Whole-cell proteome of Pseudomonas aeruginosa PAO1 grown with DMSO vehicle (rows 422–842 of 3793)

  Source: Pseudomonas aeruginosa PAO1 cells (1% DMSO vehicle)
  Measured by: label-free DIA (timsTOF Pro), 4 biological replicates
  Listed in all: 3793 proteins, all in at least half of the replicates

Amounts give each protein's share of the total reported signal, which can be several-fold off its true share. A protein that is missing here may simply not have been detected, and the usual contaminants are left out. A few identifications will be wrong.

rank	gene	accession	protein_name	amount (%)
422	fadD1	Q9HYU4	Long-chain-fatty-acid--CoA ligase	0.056
423	fusB	Q9I244	Elongation factor G 2	0.055
424	ahpF	Q9I6Z2	Alkyl hydroperoxide reductase subunit F	0.055
425	PA0277	Q9I6L3	Peptidase M48 domain-containing protein	0.055
426	astE	O50177	Succinylglutamate desuccinylase	0.055
427	PA2331	Q9I1E7	Carboxymuconolactone decarboxylase-like domain-containing protein	0.055
428	surA	Q9I5U3	Chaperone SurA	0.055
429	hcnC	G3XD12	Hydrogen cyanide synthase subunit HcnC	0.054
430	fadA	Q9HZJ3	3-ketoacyl-CoA thiolase	0.054
431	nagZ	Q9HZK0	Beta-hexosaminidase	0.054
432	PA2776	Q9I067	FAD dependent oxidoreductase domain-containing protein	0.054
433	PA4502	Q9HVR9	Probable binding protein component of ABC transporter	0.054
434	PA3614	Q9HY12	MBL fold metallo-hydrolase	0.054
435	hitA	Q9HVA8	Ferric iron-binding periplasmic protein HitA	0.054
436	liuR	Q9I295	Regulator of liu genes	0.054
437	PA4131	Q9HWQ0	Probable iron-sulfur protein	0.054
438	PA4461	Q9HVV6	Lipopolysaccharide export system ATP-binding protein LptB	0.054
439	pvdF	Q9I184	Pyoverdine synthetase F	0.054
440	cheY	Q51455	Chemotaxis protein CheY	0.053
441	msrA	Q9HUF1	Peptide methionine sulfoxide reductase MsrA	0.053
442	hisS	Q9HXJ5	Histidine--tRNA ligase	0.053
443	PA0462	Q9I656	Putative ATP-dependent zinc protease domain-containing protein	0.053
444	fabY	Q9HU15	Beta-ketoacyl-[acyl-carrier-protein] synthase FabY	0.053
445	PA3327	Q9HYR8	Probable non-ribosomal peptide synthetase	0.053
446	hisI	Q9HUB7	Phosphoribosyl-AMP cyclohydrolase	0.053
447	PA5435	Q9HTD1	Probable transcarboxylase subunit	0.053
448	PA1618	Q9I3A4	Putative esterase PA1618	0.053
449	lptE	Q9HX32	LPS-assembly lipoprotein LptE	0.053
450	ibpA	Q9HZ98	Heat-shock protein IbpA	0.053
451	atpB	Q9HT14	ATP synthase subunit a	0.052
452	PA0317	Q9I6H4	FAD-binding PCMH-type domain-containing protein	0.052
453	ffh	Q9HXP8	Signal recognition particle protein	0.052
454	PA2854	Q9HZZ0	YkuD domain-containing protein	0.052
455	PA3459	Q9HYE7	Probable glutamine amidotransferase	0.052
456	PA4645	Q9HVE7	Probable purine/pyrimidine phosphoribosyl transferase	0.052
457	clpP1	Q9I2U1	ATP-dependent Clp protease proteolytic subunit 1	0.052
458	surE	Q9HY05	5'-nucleotidase SurE	0.051
459	opgG	Q9HUA5	Glucans biosynthesis protein G	0.051
460	PA5339	Q9HTL9	RidA family protein	0.051
461	murC	Q9HW02	UDP-N-acetylmuramate--L-alanine ligase	0.051
462	PA4474	Q9HVU7	Metalloprotease TldD	0.051
463	PA5303	Q9HTQ1	RidA family protein	0.051
464	fliN	Q51466	Flagellar motor switch protein FliN	0.051
465	PA2491	Q9I0Z1	Probable oxidoreductase	0.051
466	argH	P50987	Argininosuccinate lyase	0.051
467	PA0959	Q9I500	HIT domain-containing protein	0.05
468	phaF	Q9HUC3	Polyhydroxyalkanoate synthesis protein PhaF	0.05
469	PA1206	Q9I4D2	DUF1857 family protein	0.05
470	PA2453	Q9I129	YgdI/YgdR family lipoprotein	0.05
471	cspD	Q9I0L6	Cold shock-like protein CspD	0.05
472	pyrC	P72170	Dihydroorotase	0.05
473	speA	Q9HUX1	Biosynthetic arginine decarboxylase	0.05
474	PA1750	Q9I2Y7	Phospho-2-dehydro-3-deoxyheptonate aldolase	0.05
475	yidC	Q9HT06	Membrane protein insertase YidC	0.05
476	PA0660	Q9I5R1	Nitronate monooxygenase domain-containing protein	0.05
477	oprB	Q51485	Porin B	0.049
478	PA0459	Q9I659	Probable ClpA/B protease ATP binding subunit	0.049
479	PA3716	Q9HXS5	WG repeat-containing protein	0.049
480	PA4642	Q9HVF0	Aminopeptidase	0.049
481	hslO	Q9HTZ6	33 kDa chaperonin	0.049
482	PA1344	Q9I400	Probable short-chain dehydrogenase	0.049
483	ptsN	Q9HVV4	Nitrogen regulatory protein	0.049
484	gltX	Q9XCL6	Glutamate--tRNA ligase	0.049
485	ccoO2	Q9I3G1	Cytochrome c oxidase, cbb3-type, CcoO subunit	0.049
486	PA3022	Q9HZI4	MOSC domain-containing protein	0.049
487	grpE	Q9HV42	Protein GrpE	0.049
488	rbfA	Q9HV56	Ribosome-binding factor A	0.048
489	fleQ	G3XCV0	Transcriptional regulator FleQ	0.048
490	pxpA2	Q9I203	5-oxoprolinase subunit A 2	0.048
491	PA3785	Q9HXL0	Copper chaperone PCu(A)C	0.048
492	def	Q9I7A8	Peptide deformylase	0.048
493	PA1969	Q9I2D5	Peptidase inhibitor I78 family protein	0.048
494	ilvD	Q9I6E0	Dihydroxy-acid dehydratase	0.048
495	PA1464	G3XD72	Probable purine-binding chemotaxis protein	0.048
496	galU	Q9I291	UTP--glucose-1-phosphate uridylyltransferase	0.048
497	rpmF	Q9HZN4	Large ribosomal subunit protein bL32	0.048
498	PA4454	Q9HVW3	Mce/MlaD domain-containing protein	0.048
499	PA1746	Q9I2Z1	Macro domain-containing protein	0.048
500	PA3647	Q9HXY5	Skp-like protein	0.048
501	maeA	Q9HYD5	NAD-dependent malic enzyme	0.048
502	rpoZ	Q9HTM1	DNA-directed RNA polymerase subunit omega	0.048
503	oprG	Q9HWW1	Outer membrane protein OprG	0.048
504	PA5436	Q9HTD0	Biotin carboxylase	0.048
505	PA0055	Q9I777	DUF1993 domain-containing protein	0.047
506	hisZ	Q9HUM5	ATP phosphoribosyltransferase regulatory subunit	0.047
507	PA4423	Q9HVZ2	Penicillin-binding protein activator	0.047
508	gcvT	Q9HTX5	Aminomethyltransferase	0.047
509	PA0469	Q9I649	Protein phosphatase 2C domain-containing protein	0.047
510	dapF	Q51564	Diaminopimelate epimerase	0.047
511	mcpB	Q9I6V6	Methyl-accepting chemotaxis protein McpB	0.047
512	PA3691	Q9HXU9	DUF4398 domain-containing protein	0.047
513	ftsA	P47203	Cell division protein FtsA	0.046
514	PA4336	Q9HW65	DJ-1/PfpI domain-containing protein	0.046
515	PA3331	Q9HYR4	Cytochrome P450	0.046
516	PA3729	Q9HXR3	Flotillin family protein	0.046
517	mexA	P52477	Multidrug resistance protein MexA	0.046
518	purH	Q9HUV9	Bifunctional purine biosynthesis protein PurH	0.046
519	PA3347	Q9HYP8	STAS domain-containing protein	0.046
520	PA3208	Q9HZ32	Putative NAD(P)H nitroreductase	0.045
521	PA0387	Q9I6A8	dITP/XTP pyrophosphatase	0.045
522	PA1340	Q9I404	Amino acid ABC transporter membrane protein	0.045
523	liuB	Q9I297	Methylcrotonyl-CoA carboxylase, beta-subunit	0.045
524	pepP	Q9HTW6	Aminopeptidase P	0.045
525	glyS	Q9I7B8	Glycine--tRNA ligase beta subunit	0.045
526	PA5378	Q9HTI6	ABC-type glycine betaine transport system substrate-binding domain-containing protein	0.045
527	fklB	Q9HVL2	Peptidyl-prolyl cis-trans isomerase	0.045
528	PA0170	Q9I6W2	SiaC family regulatory phosphoprotein domain-containing protein	0.045
529	osmE	Q9HUT7	Osmotically inducible lipoprotein OsmE	0.045
530	PA2116	Q9I1Z9	Putative hydro-lyase PA2116	0.045
531	tssB1	Q9I749	Type VI secretion system sheath protein TssB1	0.045
532	speC	Q9HVQ3	Ornithine decarboxylase	0.045
533	obg	Q9HVL8	GTPase Obg	0.045
534	waaF	G3XD35	Heptosyltransferase II	0.045
535	prfB	E1JGJ8	Peptide chain release factor 2	0.045
536	PA3295	Q9HYU8	Probable HIT family protein	0.044
537	sseA	Q9I452	Probable 3-mercaptopyruvate sulfurtransferase	0.044
538	PA3187	Q9HZ51	Probable ATP-binding component of ABC transporter	0.044
539	PA1677	Q9I348	Isochorismatase-like domain-containing protein	0.044
540	PA0832	Q9I5A8	Metallo-beta-lactamase domain-containing protein	0.044
541	fabH	Q9HYR2	Beta-ketoacyl-[acyl-carrier-protein] synthase III	0.044
542	iscU	Q9HXI9	Iron-sulfur cluster assembly scaffold protein IscU	0.044
543	zwf	O68282	Glucose-6-phosphate 1-dehydrogenase	0.044
544	hisD	Q9HVW9	Histidinol dehydrogenase	0.044
545	PA4129	Q9HWQ2	DUF934 domain-containing protein	0.044
546	pepA	O68822	Cytosol aminopeptidase	0.044
547	rbsK	Q9I2F4	Ribokinase	0.044
548	oprE	G3XDA5	Anaerobically-induced outer membrane porin OprE	0.044
549	yfiB	Q9I4L6	Outer-membrane lipoprotein YfiB	0.044
550	suhB	Q9HXI4	Nus factor SuhB	0.044
551	PA4308	Q9HW92	AAA+ ATPase domain-containing protein	0.043
552	PA4778	Q9HV30	Uncharacterized HTH-type transcriptional regulator PA4778	0.043
553	PA3940	Q9HX76	Probable DNA binding protein	0.043
554	atpH	Q9HT17	ATP synthase subunit delta	0.043
555	PA0759	Q9I5H0	Folate-binding protein	0.043
556	alkT	Q9HTK9	Rubredoxin-NAD(+) reductase	0.043
557	pheT	Q9I0A4	Phenylalanine--tRNA ligase beta subunit	0.043
558	PA5546	Q9HT28	Polyketide synthase methyltransferase domain-containing protein	0.043
559	PA3931	Q9HX85	Methionine ABC transporter substrate-binding protein	0.042
560	topA	Q9HZJ5	DNA topoisomerase 1	0.042
561	PA2197	Q9I1S0	Enoyl reductase (ER) domain-containing protein	0.042
562	xenB	Q9HW45	Xenobiotic reductase	0.042
563	hemF	P43898	Oxygen-dependent coproporphyrinogen-III oxidase	0.042
564	pyrF	Q59654	Orotidine 5'-phosphate decarboxylase	0.042
565	ambE	Q9I1H3	AMB antimetabolite synthetase AmbE	0.042
566	cysM	Q9I526	Cysteine synthase B	0.042
567	prmA	Q9HUW3	Ribosomal protein L11 methyltransferase	0.042
568	PA2323	Q9I1F5	Probable glyceraldehyde-3-phosphate dehydrogenase	0.042
569	dcd	Q9HYC9	dCTP deaminase	0.042
570	aguA	Q9I6J9	Agmatine deiminase	0.042
571	kdsA	Q9ZFK4	2-dehydro-3-deoxyphosphooctonate aldolase	0.041
572	PA3330	Q9HYR5	Probable short chain dehydrogenase	0.041
573	metZ	P55218	O-succinylhomoserine sulfhydrylase	0.041
574	PA3808	Q51384	Uncharacterized protein PA3808	0.041
575	folE2	Q9I351	GTP cyclohydrolase 1 2	0.041
576	lepA	Q9I5G8	Elongation factor 4	0.041
577	erpA	Q9I5Q6	Iron-sulfur cluster insertion protein ErpA	0.041
578	PA4465	Q9HVV3	Nucleotide-binding protein PA4465	0.041
579	sbp	Q9I6K7	Sulfate-binding protein	0.041
580	aruG	P80358	Arginine N-succinyltransferase subunit beta	0.041
581	PA2797	Q9I046	STAS domain-containing protein	0.041
582	pdxH	Q9I4S5	Pyridoxine/pyridoxamine 5'-phosphate oxidase	0.041
583	lipA	Q9HX25	Lipoyl synthase	0.041
584	ggt	Q9I406	Glutathione hydrolase proenzyme	0.041
585	bkdA2	Q9I1M1	2-oxoisovalerate dehydrogenase subunit beta	0.041
586	amn	Q9HX46	AMP nucleosidase	0.041
587	ccoP2	Q9I3G2	Cbb3-type cytochrome c oxidase subunit	0.041
588	upp	Q9HVE6	Uracil phosphoribosyltransferase	0.041
589	ccoP1	Q9I3G5	Cbb3-type cytochrome c oxidase subunit	0.041
590	rsfS	Q9HX22	Ribosomal silencing factor RsfS	0.041
591	pgl	Q9X2N2	6-phosphogluconolactonase	0.041
592	PA0659	Q9I5R2	DUF805 domain-containing protein	0.04
593	ispB	Q9HVL5	Octaprenyl-diphosphate synthase	0.04
594	spuE	Q9I6J0	Spermidine-binding periplasmic protein SpuE	0.04
595	thrC	P29363	Threonine synthase	0.04
596	PA5201	Q9HTY8	S1 motif domain-containing protein	0.04
597	ppiA	Q59641	Peptidyl-prolyl cis-trans isomerase A	0.04
598	tpiA	Q9HV51	Triosephosphate isomerase	0.04
599	PA4395	Q9HW11	Cyclic di-GMP-binding protein PA4395	0.04
600	glyQ	Q9I7B7	Glycine--tRNA ligase alpha subunit	0.04
601	PA5317	Q9HTN7	Probable binding protein component of ABC dipeptide transporter	0.04
602	infC	Q9I0A0	Translation initiation factor IF-3	0.04
603	rpmA	Q9HVL7	Large ribosomal subunit protein bL27	0.04
604	PA0838	Q9I5A2	Glutathione peroxidase	0.04
605	PA4495	Q9HVS6	DUF541 domain-containing protein	0.04
606	PA1202	Q9I4D6	Probable hydrolase	0.04
607	PA5521	Q9HT52	Probable short-chain dehydrogenase	0.039
608	pvdH	Q9I168	L-2,4-diaminobutyrate:2-ketoglutarate 4-aminotransferase, PvdH	0.039
609	PA3250	Q9HYZ0	ABC transporter substrate-binding protein	0.039
610	glpK2	Q51390	Glycerol kinase 2	0.039
611	PA5313	Q9HTP1	Probable pyridoxal-dependent aminotransferase	0.039
612	adhC	Q9HY01	S-(hydroxymethyl)glutathione dehydrogenase	0.039
613	panB2	Q9HV70	3-methyl-2-oxobutanoate hydroxymethyltransferase 2	0.039
614	gcd	Q9I1I5	Glucose dehydrogenase	0.039
615	nuoC	Q9I0J9	NADH-quinone oxidoreductase subunit C/D	0.039
616	trpB	P07345	Tryptophan synthase beta chain	0.039
617	PA0793	Q9I5E5	2-methylaconitate cis-trans isomerase PrpF	0.039
618	hisA	Q9HU43	1-(5-phosphoribosyl)-5-[(5-phosphoribosylamino)methylideneamino] imidazole-4-carboxamide isomerase	0.039
619	argC	Q9I5Q9	N-acetyl-gamma-glutamyl-phosphate reductase	0.039
620	ribB	Q9HWX4	3,4-dihydroxy-2-butanone 4-phosphate synthase	0.039
621	PA4738	Q9HV61	UPF0337 protein PA4738	0.039
622	PA5037	Q9HUD4	SPOR domain-containing protein	0.039
623	argB	Q9HTN2	Acetylglutamate kinase	0.038
624	aotP	O30506	Arginine/ornithine transport ATP-binding protein AotP	0.038
625	xpt	Q9HTQ6	Xanthine phosphoribosyltransferase	0.038
626	lptH	Q9HVV7	Lipopolysaccharide export system protein LptH	0.038
627	PA4426	Q9HVY9	BON domain-containing protein	0.038
628	pilJ	P42257	Protein PilJ	0.038
629	PA0020	Q9I7A7	LysM domain-containing protein	0.038
630	purK	P72158	N5-carboxyaminoimidazole ribonucleotide synthase	0.038
631	hisH2	P72138	Imidazole glycerol phosphate synthase subunit HisH 2	0.038
632	lnt	Q9ZI86	Apolipoprotein N-acyltransferase	0.038
633	purF	Q51342	Amidophosphoribosyltransferase	0.038
634	rbsB	Q9I2F8	D-ribose/D-allose-binding protein	0.038
635	bauA	Q9I700	Beta-alanine--pyruvate aminotransferase	0.038
636	ihfA	Q51472	Integration host factor subunit alpha	0.038
637	pilH	P43501	Protein PilH	0.038
638	proA	Q9HX20	Gamma-glutamyl phosphate reductase	0.038
639	anr	P23926	Transcriptional activator protein anr	0.037
640	ldcA	Q9I2S7	Lysine decarboxylase LdcA	0.037
641	PA5258	Q9HTT7	Heme biosynthesis operon protein HemX	0.037
642	rpmE	Q9HUD0	Large ribosomal subunit protein bL31	0.037
643	PA5414	Q9HTF0	Secreted protein	0.037
644	fabI	Q9ZFE4	Enoyl-[acyl-carrier-protein] reductase [NADH] FabI	0.037
645	selD	Q9I383	Selenide, water dikinase	0.037
646	PA2199	Q9I1R8	Probable dehydrogenase	0.037
647	liuD	Q9I299	Methylcrotonyl-CoA carboxylase, alpha-subunit (Biotin-containing)	0.037
648	PA1069	Q9I4Q5	Tetratricopeptide repeat protein	0.037
649	accB	P37799	Biotin carboxyl carrier protein of acetyl-CoA carboxylase	0.037
650	pmbA	Q9HVU9	PmbA protein	0.037
651	bauC	Q9I702	Malonate-semialdehyde dehydrogenase	0.037
652	PA3795	Q9HXK2	Probable oxidoreductase	0.037
653	hom	P29365	Homoserine dehydrogenase	0.037
654	hldE	Q9HUG9	Bifunctional protein HldE	0.037
655	kynU	Q9I235	Kynureninase	0.037
656	PA5441	Q9HTC5	Outer membrane assembly lipoprotein YfiO	0.037
657	PA3202	Q9HZ38	YCII-related domain-containing protein	0.036
658	PA4676	Q9HVB9	Carbonic anhydrase	0.036
659	aroB	P34002	3-dehydroquinate synthase	0.036
660	PA4394	Q9HW12	Small-conductance mechanosensitive channel	0.036
661	ispG	Q9HXJ4	4-hydroxy-3-methylbut-2-en-1-yl diphosphate synthase (flavodoxin)	0.036
662	PA4558	Q9HVM6	Peptidyl-prolyl cis-trans isomerase	0.036
663	wbpG	Q9HZ78	LPS biosynthesis protein WbpG	0.036
664	mucB	P38108	Sigma factor AlgU regulatory protein MucB	0.036
665	PA1748	Q9I2Y9	Probable enoyl-CoA hydratase/isomerase	0.036
666	PA4615	Q9HVH6	ferredoxin--NADP(+) reductase	0.036
667	PA2770	Q9I073	Uncharacterized isomerase PA2770	0.036
668	PA3496	Q9HYB3	Leucyl-tRNA synthetase	0.036
669	PA1339	Q9I405	Amino acid ABC transporter ATP binding protein	0.035
670	PA4163	Q9HWL8	Amidase domain-containing protein	0.035
671	folD	Q9I2U6	Bifunctional protein FolD	0.035
672	pagL	Q9HVD1	Lipid A deacylase PagL	0.035
673	PA2765	Q9I078	Peroxidase	0.035
674	trmB	Q9I6B3	tRNA (guanine-N(7)-)-methyltransferase	0.035
675	ppk	P0DP44	Polyphosphate kinase	0.035
676	pyrE	P50587	Orotate phosphoribosyltransferase	0.035
677	algB	P23747	Alginate biosynthesis transcriptional regulatory protein AlgB	0.035
678	panC	Q9HV69	Pantothenate synthetase	0.035
679	PA4035	Q9HWZ2	FecR protein domain-containing protein	0.035
680	PA3031	G3XCW5	YgdI/YgdR family lipoprotein	0.035
681	PA4651	Q9HVE1	Probable pili assembly chaperone	0.035
682	PA1203	Q9I4D5	Peroxiredoxin	0.035
683	PA1657	Q9I368	Type VI secretion system contractile sheath small subunit	0.035
684	pheA	Q9HZ67	Bifunctional chorismate mutase/prephenate dehydratase	0.035
685	rmlD	Q9HU23	dTDP-4-dehydrorhamnose reductase	0.034
686	phzC1	Q7DC82	Phospho-2-dehydro-3-deoxyheptonate aldolase	0.034
687	PA2592	Q9I0P5	Putrescine/agmatine-binding protein	0.034
688	purB	Q9I0K9	Adenylosuccinate lyase	0.034
689	ispH	Q9HVM7	4-hydroxy-3-methylbut-2-enyl diphosphate reductase	0.034
690	thyA	Q9I6F1	Thymidylate synthase	0.034
691	gmhA	Q9HVZ0	Phosphoheptose isomerase	0.034
692	PA3450	Q9HYF6	Alkyl hydroperoxide reductase C	0.034
693	PA4434	Q9HVY1	Probable oxidoreductase	0.034
694	PA2330	Q9I1E8	Acyl-CoA dehydrogenase/oxidase N-terminal domain-containing protein	0.034
695	xthA	Q9I0T9	Exodeoxyribonuclease III	0.034
696	PA5507	Q9HT66	Isochorismatase-like domain-containing protein	0.034
697	pheS	Q9I0A3	Phenylalanine--tRNA ligase alpha subunit	0.034
698	trpC	P20577	Indole-3-glycerol phosphate synthase	0.034
699	PA4388	Q9HW16	DUF2470 domain-containing protein	0.034
700	gloA1	Q9HY85	Lactoylglutathione lyase	0.034
701	ispF	P57708	2-C-methyl-D-erythritol 2,4-cyclodiphosphate synthase	0.034
702	PA1011	Q9I4W2	Outer membrane protein assembly factor BamC	0.034
703	trpA	P07344	Tryptophan synthase alpha chain	0.034
704	cheB1	O87125	Protein-glutamate methylesterase/protein-glutamine glutaminase 1	0.034
705	pqsH	Q9I0Q0	2-heptyl-3-hydroxy-4(1H)-quinolone synthase	0.034
706	PA3328	Q9HYR7	Probable FAD-dependent monooxygenase	0.034
707	pvdO	Q9I185	PvdO	0.034
708	PA3659	Q9HXY0	Probable aminotransferase	0.034
709	PA5176	Q9HU13	Nudix hydrolase domain-containing protein	0.034
710	PA0937	Q9I521	DUF2058 domain-containing protein	0.034
711	nuoE	Q9I0J8	NADH-quinone oxidoreductase subunit E	0.034
712	nuoG	Q9I0J6	NADH-quinone oxidoreductase subunit G	0.034
713	ackA	Q9I5A4	Acetate kinase	0.034
714	ppx	Q9ZN70	Exopolyphosphatase	0.034
715	rpiA	Q9I6G1	Ribose-5-phosphate isomerase A	0.034
716	ftsH	Q9HV48	ATP-dependent zinc metalloprotease FtsH	0.034
717	mupP	Q9HZ62	N-acetylmuramic acid 6-phosphate phosphatase	0.033
718	lysA	P19572	Diaminopimelate decarboxylase	0.033
719	PA1009	Q9I4W4	Glycine cleavage system transcriptional repressor	0.033
720	purE	P72157	N5-carboxyaminoimidazole ribonucleotide mutase	0.033
721	PA2110	Q9I205	Carboxyltransferase domain-containing protein	0.033
722	osmC	Q9I773	Osmotically inducible protein OsmC	0.033
723	PA5494	Q9HT79	DUF2782 domain-containing protein	0.033
724	dctP	Q9HU18	C4-dicarboxylate-binding periplasmic protein DctP	0.033
725	PA3615	Q9HY11	AMP nucleosidase	0.033
726	nrdJa	Q9HT76	Vitamin B12-dependent ribonucleotide reductase	0.033
727	lolA	Q9I0M4	Outer-membrane lipoprotein carrier protein	0.033
728	nqrA	Q9HZK6	Na(+)-translocating NADH-quinone reductase subunit A	0.033
729	secD	Q9HXI1	Protein translocase subunit SecD	0.033
730	PA3481	Q9HYC8	Iron-sulfur cluster carrier protein	0.033
731	aroQ1	O30557	3-dehydroquinate dehydratase 1	0.033
732	PA5138	Q9HU46	Solute-binding protein family 3/N-terminal domain-containing protein	0.032
733	PA2735	Q9I0A7	site-specific DNA-methyltransferase (adenine-specific)	0.032
734	nadA	Q9I4W9	Quinolinate synthase	0.032
735	speE1	Q9X6R0	Polyamine aminopropyltransferase 1	0.032
736	vfr	P55222	cAMP-activated global transcriptional regulator Vfr	0.032
737	PA5080	Q9HUA3	Proline iminopeptidase	0.032
738	PA4606	Q9HVI3	Carbon starvation protein A	0.032
739	PA1658	Q9I367	Type VI secretion system contractile sheath large subunit	0.032
740	PA4199	Q9HWI2	Probable acyl-CoA dehydrogenase	0.032
741	rpoS	P45684	RNA polymerase sigma factor RpoS	0.032
742	pqsA	Q9I4X3	Anthranilate--CoA ligase	0.032
743	leuA	Q9HXK5	2-isopropylmalate synthase	0.032
744	PA3255	Q9HYY5	Phosphoserine phosphatase	0.032
745	PA1767	Q9I2X2	Inactive transglutaminase fused to 7 transmembrane helices	0.032
746	hemN	P77915	Oxygen-independent coproporphyrinogen III oxidase	0.032
747	PA5285	Q9HTR9	Transcriptional regulator SutA	0.032
748	coaD	Q9I6D1	Phosphopantetheine adenylyltransferase	0.032
749	rhdA	Q9HUK9	Thiosulfate sulfurtransferase	0.032
750	PA1033	Q9I4U1	Probable glutathione S-transferase	0.032
751	dxs	Q9KGU7	1-deoxy-D-xylulose-5-phosphate synthase	0.031
752	nfuA	Q9I2P8	Fe/S biogenesis protein NfuA	0.031
753	PA3017	Q9HZI9	Universal stress protein	0.031
754	PA4079	Q9HWU9	Probable dehydrogenase	0.031
755	folP	Q9HV49	Dihydropteroate synthase	0.031
756	PA1458	G3XCT6	histidine kinase	0.031
757	PA0269	Q9I6M1	Carboxymuconolactone decarboxylase-like domain-containing protein	0.031
758	cysI	Q9I2Q7	Sulfite reductase	0.031
759	hisG	Q9HVW8	ATP phosphoribosyltransferase	0.031
760	eda	O68283	2-dehydro-3-deoxy-phosphogluconate aldolase	0.031
761	iscA	Q9HXJ0	Iron-binding protein IscA	0.031
762	PA2973	Q9HZN1	Probable peptidase	0.031
763	hemC	Q60169	Porphobilinogen deaminase	0.031
764	prmB	Q9I347	Ribosomal protein uL3 glutamine methyltransferase	0.031
765	pyrC'	Q51551	Dihydroorotase-like protein	0.031
766	pilC	P22609	Type IV pilus assembly protein PilC	0.03
767	ddlB	Q9LCT6	D-alanine--D-alanine ligase B	0.03
768	rapA	Q9HYT6	RNA polymerase-associated protein RapA	0.03
769	PA4960	Q9HUK5	Phosphoserine phosphatase	0.03
770	cmk	Q9HZ70	Cytidylate kinase	0.03
771	nuoB	Q9I0K0	NADH-quinone oxidoreductase subunit B	0.03
772	PA5343	Q9HTL5	NAD-dependent epimerase/dehydratase domain-containing protein	0.03
773	ccoN2	Q9I3G0	cytochrome-c oxidase	0.03
774	PA2828	Q9I015	Probable aminotransferase	0.03
775	PA2813	Q9I030	Probable glutathione S-transferase	0.03
776	PA5527	Q9HT46	Knr4/Smi1-like domain-containing protein	0.03
777	sdaA	Q9I139	L-serine dehydratase	0.03
778	PA4506	Q9HVR5	Probable ATP-binding component of ABC dipeptide transporter	0.03
779	fumC1	Q9I587	Fumarate hydratase class II 1	0.03
780	ubiG	Q9HZ63	Ubiquinone biosynthesis O-methyltransferase	0.03
781	hscA	Q51382	Chaperone protein HscA homolog	0.03
782	murF	Q9HVZ7	UDP-N-acetylmuramoyl-tripeptide--D-alanyl-D-alanine ligase	0.03
783	glpE	Q9I5U8	Thiosulfate sulfurtransferase GlpE	0.03
784	PA4576	Q9HVK8	endopeptidase La	0.03
785	truB	P72154	tRNA pseudouridine synthase B	0.03
786	PA3925	G3XD40	Probable acyl-CoA thiolase	0.03
787	PA1520	Q9I3J3	Probable transcriptional regulator	0.03
788	hfq	Q9HUM0	RNA-binding protein Hfq	0.03
789	PA3613	Q9HY13	Xylulose 5-phosphate/Fructose 6-phosphate phosphoketolase N-terminal domain-containing protein	0.03
790	murE	Q59650	UDP-N-acetylmuramoyl-L-alanyl-D-glutamate--2,6-diaminopimelate ligase	0.03
791	nadC	P30819	Nicotinate-nucleotide pyrophosphorylase [carboxylating]	0.029
792	PA2815	Q9I028	Acyl-coenzyme A dehydrogenase	0.029
793	glmU	Q9HT22	Bifunctional protein GlmU	0.029
794	PA2111	Q9I204	Carboxyltransferase domain-containing protein	0.029
795	PA4430	Q9HVY5	Cytochrome b	0.029
796	PA0335	Q9I6F6	Histidinol-phosphatase	0.029
797	lepB	Q9I5G7	Signal peptidase I	0.029
798	PA4317	Q9HW84	Transmembrane protein	0.029
799	pyrH	O82852	Uridylate kinase	0.029
800	PA3981	Q9HX38	PhoH-like protein domain-containing protein	0.029
801	PA1597	Q9I3C4	Dienelactone hydrolase domain-containing protein	0.029
802	PA4872	Q9HUU1	Oxaloacetate decarboxylase	0.029
803	gshB	Q9I697	Glutathione synthetase	0.029
804	mliC	Q9I574	Membrane-bound lysozyme inhibitor of C-type lysozyme	0.029
805	PA1655	Q9I370	Probable glutathione S-transferase	0.029
806	mpl	Q9HX07	UDP-N-acetylmuramate--L-alanyl-gamma-D-glutamyl-meso-2,6-diaminoheptandioate ligase	0.029
807	potD	Q9HY16	Putrescine/cadaverine-binding protein	0.029
808	lap	Q9HZQ8	Aminopeptidase	0.029
809	oxyR	Q9HTL4	OxyR	0.029
810	PA3004	Q9HZK1	S-methyl-5'-thioinosine phosphorylase	0.029
811	PA4322	Q9HW79	AAA+ ATPase domain-containing protein	0.029
812	PA4505	Q9HVR6	Probable ATP-binding component of ABC transporter	0.029
813	apaG	Q9I5U6	Protein ApaG	0.029
814	pdxJ	Q9I5G5	Pyridoxine 5'-phosphate synthase	0.028
815	tsi7	Q9I732	Immune protein Tsi7	0.028
816	rpmG	Q9HTN9	Large ribosomal subunit protein bL33	0.028
817	kdsD	Q9HVW0	Arabinose 5-phosphate isomerase KdsD	0.028
818	PA0856	Q9I585	DUF2059 domain-containing protein	0.028
819	polA	Q9HT80	DNA polymerase I	0.028
820	ccoN1	Q9I3G3	cytochrome-c oxidase	0.028
821	PA4400	Q9HW06	Probable pyrophosphohydrolase	0.028
822	PA2667	Q9I0H1	Transcriptional regulator	0.028
823	cbrB	Q9HV73	Two-component response regulator CbrB	0.028
824	PA1372	Q9I3X2	UvrD-like helicase C-terminal domain-containing protein	0.028
825	pqsE	P20581	2-aminobenzoylacetyl-CoA thioesterase	0.028
826	cobI	Q9HZU3	Precorrin-2 C(20)-methyltransferase	0.028
827	PA1742	Q9I2Z5	Probable amidotransferase	0.028
828	nqrF	Q9HZL1	Na(+)-translocating NADH-quinone reductase subunit F	0.028
829	PA5505	Q9HT68	Probable TonB-dependent receptor	0.028
830	rhlE	Q9I689	ATP-dependent RNA helicase RhlE	0.028
831	pyrB	Q59653	Aspartate carbamoyltransferase catalytic subunit	0.028
832	erdR	Q9HY22	Response regulator ErdR	0.027
833	PA5257	Q9HTT8	HemY N-terminal domain-containing protein	0.027
834	PA1127	Q9I4K8	Probable oxidoreductase	0.027
835	PA5422	Q9HTE2	Putative glucose-6-phosphate 1-epimerase	0.027
836	hisF1	Q9HU44	Imidazole glycerol phosphate synthase subunit hisF1	0.027
837	rpmC	Q9HWE3	Large ribosomal subunit protein uL29	0.027
838	PA1894	Q9I2K3	Fe2OG dioxygenase domain-containing protein	0.027
839	bamB	Q9HXJ7	Outer membrane protein assembly factor BamB	0.027
840	dut	Q9HTN3	Deoxyuridine 5'-triphosphate nucleotidohydrolase	0.027
841	hemE	P95458	Uroporphyrinogen decarboxylase	0.027
842	mtnD	Q9I341	Acireductone dioxygenase	0.027